# Caenorhabditis elegans F46H5.3 Probable arginine kinase F46H5.3

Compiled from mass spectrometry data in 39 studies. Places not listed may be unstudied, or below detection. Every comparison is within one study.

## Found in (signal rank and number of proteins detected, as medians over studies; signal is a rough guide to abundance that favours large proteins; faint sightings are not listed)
* gravid adult; #2 of 3400 (1 study)
* dauer larva; #4 of 3100 (1 study)
* larva; #8 of 3300 (1 study)
* L4 larva; #16 of 3800 (2 studies, 9 to 23)
* whole body; #20 of 4700 (11 studies, middle half 10 to 30)
* whole organism; #21 of 3800 (7 studies, 10 to 57)
* whole body (Caenorhabditis elegans with Salmonella enterica); #8 of 320 (1 study)
* whole animal; #32 of 4300 (5 studies, 22 to 47)
* whole worm; #28 of 1400 (1 study)
* young adult; #42 of 3000 (4 studies, 25 to 53)
* adult worm; #53 of 2100 (1 study)
* gonad; #96 of 2500 (1 study)
* germline; #66 of 720 (1 study)
* embryo; #160 of 1900 (1 study)
* intestine; #440 of 2100 (1 study)

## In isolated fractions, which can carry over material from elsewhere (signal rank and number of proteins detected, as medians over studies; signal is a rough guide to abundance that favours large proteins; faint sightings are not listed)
* whole-animal lysate, insoluble fraction; #3 of 2700 (1 study)
* whole-animal lysate, soluble fraction; #6 of 4000 (1 study)
* whole animal, insoluble fraction; #21 of 3900 (1 study)
* larva, soluble fraction; #13 of 790 (1 study)
* whole animal, polysomes; #69 of 2900 (1 study)
* L4 larva, mitochondria; #160 of 5900 (1 study)

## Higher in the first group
* single whole adult Caenorhabditis elegans worms | adult day 5 vs adult day 1 | 1.7× (n=11)

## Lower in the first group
* single whole adult Caenorhabditis elegans worms | adult day 10 vs adult day 5 | 1.5× (n=10)
* whole daf-2(e1370) mutant Caenorhabditis elegans larvae | L3 larvae (exiting dauer) vs dauer larvae | 2.4× (n=3)
* insoluble protein aggregates from Caenorhabditis elegans | day 6 vs day 0, wild type | 2× (n=3)
* whole adult C. elegans worms | day 15 vs day 1 of adulthood, wild type | 2.2× (n=4)
* whole 4-day-old adult Caenorhabditis elegans EG1285 unc-47p::GFP GABAergic reporter worms | 200 µg/mL silica nanoparticles vs water mock control | 1.6× (n=6)

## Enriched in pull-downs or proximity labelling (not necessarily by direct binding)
* biotinylated DNA pull-downs from nuclear-enriched extracts of gravid adult Caenorhabditis elegans | telomeric DNA (TTAGGC)n pull-down vs control DNA (AGGTCA)n pull-down | 7.7× (n=8, technical repeats)
* TurboID proximity-labelling pull-downs from adult Caenorhabditis elegans | TurboID::PRG-1 pull-down vs TurboID::PIE-1 3'UTR control | 2.7× (n=3)

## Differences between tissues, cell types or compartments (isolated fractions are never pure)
* Caenorhabditis elegans | gonad vs intestine, single-worm tissue | 4.7× higher (n=6)